mrpl-47 (Mitochondrial Ribosomal Protein, Large), Caenorhabditis elegans [Q2L6V1]

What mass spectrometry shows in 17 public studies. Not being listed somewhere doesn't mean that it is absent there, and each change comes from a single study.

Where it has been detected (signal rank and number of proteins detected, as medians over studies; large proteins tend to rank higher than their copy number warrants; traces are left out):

* whole animal — #1700 of 5000 (3 studies, 1200 to 2300)
* gonad — #1500 of 2500 (1 study)
* whole body — #2300 of 5100 (4 studies, 1700 to 2800)
* whole organism — #2200 of 4100 (6 studies, 1800 to 2600)
* young adult — #2600 of 5400 (1 study)
* larva — #2300 of 3300 (1 study)

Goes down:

* insoluble protein aggregates from Caenorhabditis elegans | day 6 vs day 0, wild type | 2.3× (n=3)
* whole Caenorhabditis elegans worms | ufd-3 mutant vs wild type | 1.5× (n=3)
* whole adult Caenorhabditis elegans worms fed E. coli HT115 | adult day 12 vs adult day 2, both control RNAi | 1.8× (n=5)

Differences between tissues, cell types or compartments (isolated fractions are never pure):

* Caenorhabditis elegans | gonad vs intestine, single-worm tissue | 5.1× higher (n=6)